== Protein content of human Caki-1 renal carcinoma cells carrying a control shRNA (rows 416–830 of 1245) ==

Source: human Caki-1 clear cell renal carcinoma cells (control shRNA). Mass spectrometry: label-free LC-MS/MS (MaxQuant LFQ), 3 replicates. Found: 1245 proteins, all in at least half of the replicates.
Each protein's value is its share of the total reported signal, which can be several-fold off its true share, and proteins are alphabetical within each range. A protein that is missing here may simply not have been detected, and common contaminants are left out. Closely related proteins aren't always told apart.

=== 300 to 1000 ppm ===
ABCE1 (ATP-binding cassette sub-family E member 1)
ACTN1 (Alpha-actinin-1)
ACTR1A/ACTR1B (Alpha-centractin)
AK1 (Adenylate kinase isoenzyme 1)
ALDH18A1 (Delta-1-pyrroline-5-carboxylate synthase)
ALDH7A1 (Alpha-aminoadipic semialdehyde dehydrogenase)
ALDOC (Fructose-bisphosphate aldolase C)
ARCN1 (Coatomer subunit delta)
ARPC2 (Actin-related protein 2/3 complex subunit 2)
ARPC3 (Actin-related protein 2/3 complex subunit 3)
ATP1A1/ATP1A3 (Sodium/potassium-transporting ATPase subunit alpha-1)
ATP5F1D (ATP synthase F(1) complex subunit delta, mitochondrial)
BCAP31 (B-cell receptor-associated protein 31)
CAPN2 (Calpain-2 catalytic subunit)
CAPZA2 (F-actin-capping protein subunit alpha-2)
CAPZB (F-actin-capping protein subunit beta)
CAV1 (Caveolin-1)
CAVIN1 (Caveolae-associated protein 1)
CBX3 (Chromobox protein homolog 3)
CLTA (Clathrin light chain A)
CMPK1 (UMP-CMP kinase)
CNDP2 (Cytosolic non-specific dipeptidase)
COPB1 (Coatomer subunit beta)
COPZ1 (Coatomer subunit zeta-1)
CORO1C (Coronin-1C)
COX5A (Cytochrome c oxidase subunit 5A, mitochondrial)
COX5B (Cytochrome c oxidase subunit 5B, mitochondrial)
COX6C (Cytochrome c oxidase subunit 6C)
CTPS1 (CTP synthase 1)
CTTN (Src substrate cortactin)
DDB1 (DNA damage-binding protein 1)
DDX1 (ATP-dependent RNA helicase DDX1)
DDX39B (Spliceosome RNA helicase DDX39B)
DLD (Dihydrolipoyl dehydrogenase, mitochondrial)
DNAJA1 (DnaJ homolog subfamily A member 1)
DPYSL2 (Dihydropyrimidinase-related protein 2)
EIF3A (Eukaryotic translation initiation factor 3 subunit A)
EIF3B (Eukaryotic translation initiation factor 3 subunit B)
EIF3H (Eukaryotic translation initiation factor 3 subunit H)
EIF3J (Eukaryotic translation initiation factor 3 subunit J)
EIF3L (Eukaryotic translation initiation factor 3 subunit L)
EIF4B (Eukaryotic translation initiation factor 4B)
EIF6 (Eukaryotic translation initiation factor 6)
ERH (Enhancer of rudimentary homolog)
ERP29 (Endoplasmic reticulum resident protein 29)
ERP44 (Endoplasmic reticulum resident protein 44)
ETFA (Electron transfer flavoprotein subunit alpha, mitochondrial)
FBL (rRNA 2'-O-methyltransferase fibrillarin)
FDXR (NADPH:adrenodoxin oxidoreductase, mitochondrial)
G3BP1 (Ras GTPase-activating protein-binding protein 1)
GANAB (Neutral alpha-glucosidase AB)
GART (Trifunctional purine biosynthetic protein adenosine-3)
GLO1 (Lactoylglutathione lyase)
GNB2 (Guanine nucleotide-binding protein G(I)/G(S)/G(T) subunit beta-2)
GNS (N-acetylglucosamine-6-sulfatase)
GRPEL1 (GrpE protein homolog 1, mitochondrial)
GRSF1 (G-rich sequence factor 1)
GSPT1/GSPT2 (Eukaryotic peptide chain release factor GTP-binding subunit ERF3A)
HADHB (Trifunctional enzyme subunit beta, mitochondrial)
HDLBP (Vigilin)
HEXB (Beta-hexosaminidase subunit beta)
HMGB2 (High mobility group protein B2)
HMOX2 (Heme oxygenase 2)
HYOU1 (Hypoxia up-regulated protein 1)
IL18 (Interleukin-18)
IMMT (MICOS complex subunit MIC60)
IPO7 (Importin-7)
ITGA3 (Integrin alpha-3)
KARS1 (Lysine--tRNA ligase)
KRT8 (Keratin, type II cytoskeletal 8)
LAMB1 (Laminin subunit beta-1)
LAMP1 (Lysosome-associated membrane glycoprotein 1)
LONP1 (Lon protease homolog, mitochondrial)
MACROH2A1 (Core histone macro-H2A.1)
MAPRE1 (Microtubule-associated protein RP/EB family member 1)
METAP1 (Methionine aminopeptidase 1)
MTAP (S-methyl-5'-thioadenosine phosphorylase)
MTHFD1 (C-1-tetrahydrofolate synthase, cytoplasmic)
NAP1L4 (Nucleosome assembly protein 1-like 4)
NASP (Nuclear autoantigenic sperm protein)
NAT10 (RNA cytidine acetyltransferase)
NCEH1 (Neutral cholesterol ester hydrolase 1)
NCKAP1 (Nck-associated protein 1)
NMES1 (Normal mucosa of esophagus-specific gene 1 protein)
NNMT (Nicotinamide N-methyltransferase)
NPEPPS (Puromycin-sensitive aminopeptidase)
NUDC (Nuclear migration protein nudC)
PAFAH1B2 (Platelet-activating factor acetylhydrolase IB subunit alpha2)
PCMT1 (Protein-L-isoaspartate(D-aspartate) O-methyltransferase)
PDLIM1 (PDZ and LIM domain protein 1)
PEBP1 (Phosphatidylethanolamine-binding protein 1)
PFKP (ATP-dependent 6-phosphofructokinase, platelet type)
PGM1 (Phosphoglucomutase-1)
PLS3 (Plastin-3)
PNP (Purine nucleoside phosphorylase)
POU5F1P4 (POU domain protein)
PPIF (Peptidyl-prolyl cis-trans isomerase F, mitochondrial)
PPME1 (Protein phosphatase methylesterase 1)
PPP1CB (Serine/threonine-protein phosphatase PP1-beta catalytic subunit)
PRKAR1A (cAMP-dependent protein kinase type I-alpha regulatory subunit)
PSMA1 (Proteasome subunit alpha type-1)
PSMA2 (Proteasome subunit alpha type-2)
PSMA3 (Proteasome subunit alpha type-3)
PSMA4 (Proteasome subunit alpha type-4)
PSMA5 (Proteasome subunit alpha type-5)
PSMA6 (Proteasome subunit alpha type-6)
PSMA7 (Proteasome subunit alpha type-7)
PSMB1 (Proteasome subunit beta type-1)
PSMB2 (Proteasome subunit beta type-2)
PSMB3 (Proteasome subunit beta type-3)
PSMB7 (Proteasome subunit beta type-7)
PSMC3 (26S proteasome regulatory subunit 6A)
PSMC4 (26S proteasome regulatory subunit 6B)
PSMC6 (26S proteasome regulatory subunit 10B)
PSMD1 (26S proteasome non-ATPase regulatory subunit 1)
PSMD11 (26S proteasome non-ATPase regulatory subunit 11)
PSMD14 (26S proteasome non-ATPase regulatory subunit 14)
PSMD2 (26S proteasome non-ATPase regulatory subunit 2)
PSMD7 (26S proteasome non-ATPase regulatory subunit 7)
PSME1 (Proteasome activator complex subunit 1)
PUF60 (Poly(U)-binding-splicing factor PUF60)
RAB2A (Ras-related protein Rab-2A)
RAB5C (Ras-related protein Rab-5C)
RAB6A/RAB6B (Ras-related protein Rab-6A)
RAC1/RAC3 (Ras-related C3 botulinum toxin substrate 1)
RANBP1 (Ran-specific GTPase-activating protein)
RANGAP1 (Ran GTPase-activating protein 1)
RARS1 (Arginine--tRNA ligase, cytoplasmic)
RBBP7 (Histone-binding protein RBBP7)
RBMX/RBMXL1 (RNA-binding motif protein, X chromosome)
RCN1 (Reticulocalbin-1)
RNH1 (Ribonuclease inhibitor)
RPL36A/RPL36AL (Large ribosomal subunit protein eL42)
RPL9 (Large ribosomal subunit protein uL6)
RPS29 (Small ribosomal subunit protein uS14)
RSL1D1 (Ribosomal L1 domain-containing protein 1)
RUVBL1 (RuvB-like 1)
SAR1A (Small COPII coat GTPase SAR1A)
SEPTIN11 (Septin-11)
SEPTIN9 (Septin-9)
SF1 (Splicing factor 1)
SNRPE (Small nuclear ribonucleoprotein E)
SNRPF (Small nuclear ribonucleoprotein F)
SQSTM1 (Sequestosome-1)
SRP68 (Signal recognition particle subunit SRP68)
SRP72 (Signal recognition particle subunit SRP72)
SRSF7 (Serine/arginine-rich splicing factor 7)
SURF4 (Surfeit locus protein 4)
TFRC (Transferrin receptor protein 1)
TGM2 (Protein-glutamine gamma-glutamyltransferase 2)
TNPO1 (Transportin-1)
TPM2 (Tropomyosin beta chain)
TUBB2A/TUBB2B (Tubulin beta-2A chain)
U2AF1 (Splicing factor U2AF 35 kDa subunit)
UBE2L3 (Ubiquitin-conjugating enzyme E2 L3)
UFM1 (Ubiquitin-fold modifier 1)
UQCRFS1/UQCRFS1P1 (Cytochrome b-c1 complex subunit Rieske, mitochondrial)
VAT1 (Synaptic vesicle membrane protein VAT-1 homolog)
VBP1 (Prefoldin subunit 3)
VPS29 (Vacuolar protein sorting-associated protein 29)
VPS35 (Vacuolar protein sorting-associated protein 35)
WDR1 (WD repeat-containing protein 1)
YWHAH (14-3-3 protein eta)
ZNF638 (Zinc finger protein 638)
ZYX (Zyxin)

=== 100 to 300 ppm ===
ACSL4 (Long-chain-fatty-acid--CoA ligase 4)
ADSS2 (Adenylosuccinate synthetase isozyme 2)
AHSA1 (Activator of 90 kDa heat shock protein ATPase homolog 1)
AIMP1 (Aminoacyl tRNA synthase complex-interacting multifunctional protein 1)
ALDH2 (Aldehyde dehydrogenase, mitochondrial)
ANXA11 (Annexin A11)
ANXA7 (Annexin A7)
AP2B1 (AP-2 complex subunit beta)
AP2M1 (AP-2 complex subunit mu)
ARPC1B (Actin-related protein 2/3 complex subunit 1B)
ARPC4 (Actin-related protein 2/3 complex subunit 4)
ASPH (Aspartyl/asparaginyl beta-hydroxylase)
ATOX1 (Copper transport protein ATOX1)
ATP2A2 (Sarcoplasmic/endoplasmic reticulum calcium ATPase 2)
ATP5F1C (ATP synthase F(1) complex subunit gamma, mitochondrial)
ATP5IF1 (ATPase inhibitor, mitochondrial)
ATP5PB (ATP synthase peripheral stalk subunit b, mitochondrial)
ATP5PD (ATP synthase peripheral stalk subunit d, mitochondrial)
ATP6V1A (V-type proton ATPase catalytic subunit A)
ATXN2L (Ataxin-2-like protein)
BANF1 (Barrier-to-autointegration factor)
BASP1 (Brain acid soluble protein 1)
BCCIP (BRCA2 and CDKN1A-interacting protein)
BCLAF1 (Bcl-2-associated transcription factor 1)
BID (BH3-interacting domain death agonist)
BRIX1 (Ribosome biogenesis protein BRX1 homolog)
BSG (Basigin)
BZW1 (eIF5-mimic protein 2)
BZW2 (eIF5-mimic protein 1)
C3 (Complement C3)
CAND1 (Cullin-associated NEDD8-dissociated protein 1)
CAPRIN1 (Caprin-1)
CAT (Catalase)
CBR1 (Carbonyl reductase [NADPH] 1)
CCT6B (T-complex protein 1 subunit zeta-2)
CD151 (CD151 antigen)
CD59 (CD59 glycoprotein)
CD70 (CD70 antigen)
CDC37 (Hsp90 co-chaperone Cdc37)
CDK1 (Cyclin-dependent kinase 1)
CDV3 (Protein CDV3 homolog)
CHORDC1 (Cysteine and histidine-rich domain-containing protein 1)
CLIC4 (Chloride intracellular channel protein 4)
COLGALT1 (Procollagen galactosyltransferase 1)
COPB2 (Coatomer subunit beta')
COPE (Coatomer subunit epsilon)
COX4I1 (Cytochrome c oxidase subunit 4 isoform 1, mitochondrial)
COX6B1 (Cytochrome c oxidase subunit 6B1)
CPNE3 (Copine-3)
CRIP2 (Cysteine-rich protein 2)
CTSC (Dipeptidyl peptidase 1)
CYC1 (Cytochrome c1, heme protein, mitochondrial)
CYFIP1/CYFIP2 (Cytoplasmic FMR1-interacting protein 1)
DDT/DDTL (D-dopachrome decarboxylase)
DDX39A (ATP-dependent RNA helicase DDX39A)
DNAJC10 (DnaJ homolog subfamily C member 10)
DSTN (Destrin)
DUT (Deoxyuridine 5'-triphosphate nucleotidohydrolase, mitochondrial)
DYNC1I2 (Cytoplasmic dynein 1 intermediate chain 2)
DYNLRB1/DYNLRB2 (Dynein light chain roadblock-type 1)
ECI1 (Enoyl-CoA delta isomerase 1, mitochondrial)
EHD2 (EH domain-containing protein 2)
EIF2S3/EIF2S3B (Eukaryotic translation initiation factor 2 subunit 3)
EIF3D (Eukaryotic translation initiation factor 3 subunit D)
EIF3E (Eukaryotic translation initiation factor 3 subunit E)
EIF3I (Eukaryotic translation initiation factor 3 subunit I)
EIF4G1 (Eukaryotic translation initiation factor 4 gamma 1)
EIF5 (Eukaryotic translation initiation factor 5)
EIF5B (Eukaryotic translation initiation factor 5B)
ELAVL1 (ELAV-like protein 1)
ELOC (Elongin-C)
EMD (Emerin)
EPHX1 (Epoxide hydrolase 1)
EPRS1 (Bifunctional glutamate/proline--tRNA ligase)
EPS8L2 (Epidermal growth factor receptor kinase substrate 8-like protein 2)
ESYT1 (Extended synaptotagmin-1)
ETF1 (Eukaryotic peptide chain release factor subunit 1)
FAF2 (FAS-associated factor 2)
FAH (Fumarylacetoacetase)
FARSA (Phenylalanine--tRNA ligase alpha subunit)
FGF2 (Fibroblast growth factor 2)
FHL2 (Four and a half LIM domains protein 2)
FKBP10 (Peptidyl-prolyl cis-trans isomerase FKBP10)
FKBP4 (Peptidyl-prolyl cis-trans isomerase FKBP4)
FXR1 (RNA-binding protein FXR1)
GALE (UDP-glucose 4-epimerase)
GCN1 (Stalled ribosome sensor GCN1)
GCSH (Glycine cleavage system H protein, mitochondrial)
GLG1 (Golgi apparatus protein 1)
GLUD1/GLUD2 (Glutamate dehydrogenase 1, mitochondrial)
GNAS (Guanine nucleotide-binding protein G(s) subunit alpha isoforms XLas)
GNB1 (Guanine nucleotide-binding protein G(I)/G(S)/G(T) subunit beta-1)
GOT1 (Aspartate aminotransferase, cytoplasmic)
GRHPR (Glyoxylate reductase/hydroxypyruvate reductase)
GSR (Glutathione reductase, mitochondrial)
GSTK1 (Glutathione S-transferase kappa 1)
HARS1 (Histidine--tRNA ligase, cytoplasmic)
HAT1 (Histone acetyltransferase type B catalytic subunit)
HIBADH (3-hydroxyisobutyrate dehydrogenase, mitochondrial)
HK1 (Hexokinase-1)
HKDC1 (Hexokinase HKDC1)
HLA-A (HLA class I histocompatibility antigen, A alpha chain)
HMGA2 (High mobility group protein HMGI-C)
HNRNPDL (Heterogeneous nuclear ribonucleoprotein D-like)
HNRNPH3 (Heterogeneous nuclear ribonucleoprotein H3)
HNRNPUL1 (Heterogeneous nuclear ribonucleoprotein U-like protein 1)
HNRNPUL2 (Heterogeneous nuclear ribonucleoprotein U-like protein 2)
HPRT1 (Hypoxanthine-guanine phosphoribosyltransferase)
IARS1 (Isoleucine--tRNA ligase, cytoplasmic)
IDE (Insulin-degrading enzyme)
IDH1 (Isocitrate dehydrogenase [NADP] cytoplasmic)
IGF2BP3 (Insulin-like growth factor 2 mRNA-binding protein 3)
IKBIP (Inhibitor of nuclear factor kappa-B kinase-interacting protein)
ILF2 (Interleukin enhancer-binding factor 2)
ILF3 (Interleukin enhancer-binding factor 3)
IMPDH2 (Inosine-5'-monophosphate dehydrogenase 2)
IPO4 (Importin-4)
IPO9 (Importin-9)
ITGAV (Integrin alpha-V)
L1CAM (Neural cell adhesion molecule L1)
LACTB2 (Endoribonuclease LACTB2)
LAP3 (Cytosol aminopeptidase)
LMAN1 (Protein ERGIC-53)
LUC7L3 (Luc7-like protein 3)
LYPLA1 (Acyl-protein thioesterase 1)
M0QYT0 (RRM domain-containing protein)
MAP7D1 (MAP7 domain-containing protein 1)
MAT2A (S-adenosylmethionine synthase isoform type-2)
MCM3 (DNA replication licensing factor MCM3)
MCM4 (DNA replication licensing factor MCM4)
MCM6 (DNA replication licensing factor MCM6)
MEAK7 (MTOR-associated protein MEAK7)
MRC2 (C-type mannose receptor 2)
MRPL12 (Large ribosomal subunit protein bL12m)
MRTO4 (mRNA turnover protein 4 homolog)
MT1H/MT1HL1 (Metallothionein-1H)
MTCH2 (Mitochondrial carrier homolog 2)
MYDGF (Myeloid-derived growth factor)
MYO1B (Unconventional myosin-Ib)
MYOF (Myoferlin)
NANS (N-acetylneuraminate-9-phosphate synthase)
NAPA (Alpha-soluble NSF attachment protein)
NCAPH (Condensin complex subunit 2)
NIBAN2 (Protein Niban 2)
NPLOC4 (Nuclear protein localization protein 4 homolog)
NSUN2 (RNA cytosine C(5)-methyltransferase NSUN2)
NT5E (5'-nucleotidase)
NUDT21 (Cleavage and polyadenylation specificity factor subunit 5)
NUDT5 (ADP-sugar pyrophosphatase)
NUP93 (Nuclear pore complex protein Nup93)
NUTF2 (Nuclear transport factor 2)
NYNRIN (Protein NYNRIN)
OAT (Ornithine aminotransferase, mitochondrial)
P4HA1 (Prolyl 4-hydroxylase subunit alpha-1)
PARP1 (Poly [ADP-ribose] polymerase 1)
PCNA (Proliferating cell nuclear antigen)
PDAP1 (28 kDa heat- and acid-stable phosphoprotein)
PDCD5 (Programmed cell death protein 5)
PDCD6 (Programmed cell death protein 6)
PDHB (Pyruvate dehydrogenase E1 component subunit beta, mitochondrial)
PDLIM7 (PDZ and LIM domain protein 7)
PDXK (Pyridoxal kinase)
PFDN2 (Prefoldin subunit 2)
PHGDH (D-3-phosphoglycerate dehydrogenase)
PON2 (Serum paraoxonase/arylesterase 2)
POR (NADPH--cytochrome P450 reductase)
PPM1G (Protein phosphatase 1G)
PPP2R2A (Serine/threonine-protein phosphatase 2A 55 kDa regulatory subunit B alpha isoform)
PRDX4 (Peroxiredoxin-4)
PRKCSH (Glucosidase 2 subunit beta)
PRPF19 (Pre-mRNA-processing factor 19)
PRPF8 (Pre-mRNA-processing-splicing factor 8)
PRPS1/PRPS1L1 (Ribose-phosphate pyrophosphokinase 1)
PRPS2 (Ribose-phosphate pyrophosphokinase 2)
PSAT1 (Phosphoserine aminotransferase)
PSMB4 (Proteasome subunit beta type-4)
PSMC1 (26S proteasome regulatory subunit 4)
PSMD3 (26S proteasome non-ATPase regulatory subunit 3)
PSMD4 (26S proteasome non-ATPase regulatory subunit 4)
PSME3 (Proteasome activator complex subunit 3)
PSPC1 (Paraspeckle component 1)
PTRH2 (Peptidyl-tRNA hydrolase 2, mitochondrial)
PYGB (Glycogen phosphorylase, brain form)
RAB11A/RAB11B (Ras-related protein Rab-11A)
RAB7A (Ras-related protein Rab-7a)
RAD23B (UV excision repair protein RAD23 homolog B)
RALY (RNA-binding protein Raly)
RBM39 (RNA-binding protein 39)
RHOC (Rho-related GTP-binding protein RhoC)
RNPEP (Aminopeptidase B)
RPL18A (Large ribosomal subunit protein eL20)
RPL37A (Large ribosomal subunit protein eL43)
RRP12 (RRP12-like protein)
RTCB (RNA-splicing ligase RtcB homolog)
RUVBL2 (RuvB-like 2)
S100A13 (Protein S100-A13)
SAA1 (Serum amyloid A-1 protein)
SCRN1 (Secernin-1)
SDF4 (45 kDa calcium-binding protein)
SF3B2 (Splicing factor 3B subunit 2)
SF3B3 (Splicing factor 3B subunit 3)
SFXN1 (Sideroflexin-1)
SHMT2 (Serine hydroxymethyltransferase, mitochondrial)
SNRNP200 (U5 small nuclear ribonucleoprotein 200 kDa helicase)
SOAT1 (Sterol O-acyltransferase 1)
SPR (Sepiapterin reductase)
SRP9 (Signal recognition particle 9 kDa protein)
SRSF1 (Serine/arginine-rich splicing factor 1)
SRSF6 (Serine/arginine-rich splicing factor 6)
SSR4 (Translocon-associated protein subunit delta)
ST13/ST13P4 (Hsc70-interacting protein)
STMN1 (Stathmin)
STOML2 (Stomatin-like protein 2, mitochondrial)
SUCLG1 (Succinate--CoA ligase [ADP/GDP-forming] subunit alpha, mitochondrial)
SUGT1 (Protein SGT1 homolog)
SUMO1/SUMO1P1 (Small ubiquitin-related modifier 1)
TAF15 (TATA-binding protein-associated factor 2N)
TARS1 (Threonine--tRNA ligase 1, cytoplasmic)
TCEA1 (Transcription elongation factor A protein 1)
TK1 (Thymidine kinase, cytosolic)
TMEM109 (Voltage-gated monoatomic cation channel TMEM109)
TNPO3 (Transportin-3)
TOMM40 (Mitochondrial import receptor subunit TOM40 homolog)
TOMM6 (Mitochondrial import receptor subunit TOM6 homolog)
TPM4 (Tropomyosin alpha-4 chain)
TPR (Nucleoprotein TPR)
TRIM25 (E3 ubiquitin/ISG15 ligase TRIM25)
TRIM28 (Transcription intermediary factor 1-beta)
TRMT112 (Multifunctional methyltransferase subunit TRM112-like protein)
TSN (Translin)
TSNAX (Translin-associated protein X)
TSPAN14 (Tetraspanin-14)
TUBB3 (Tubulin beta-3 chain)
TWF2 (Twinfilin-2)
TXNL1 (Thioredoxin-like protein 1)
UBE2D3/UBE2D2 (Ubiquitin-conjugating enzyme E2 D3)
UBE2I (SUMO-conjugating enzyme UBC9)
UBE2V2 (Ubiquitin-conjugating enzyme E2 variant 2)
UBQLN1/UBQLN4 (Ubiquilin-1)
UFD1 (Ubiquitin recognition factor in ER-associated degradation protein 1)
UGGT1 (UDP-glucose:glycoprotein glucosyltransferase 1)
UGP2 (UTP--glucose-1-phosphate uridylyltransferase)
UQCRC1 (Cytochrome b-c1 complex subunit 1, mitochondrial)
UQCRC2 (Cytochrome b-c1 complex subunit 2, mitochondrial)
UQCRH (Cytochrome b-c1 complex subunit 6, mitochondrial)
USP5 (Ubiquitin carboxyl-terminal hydrolase 5)
VASP (Vasodilator-stimulated phosphoprotein)
WARS1 (Tryptophan--tRNA ligase, cytoplasmic)
XPO1 (Exportin-1)
ZC3HAV1 (Zinc finger CCCH-type antiviral protein 1)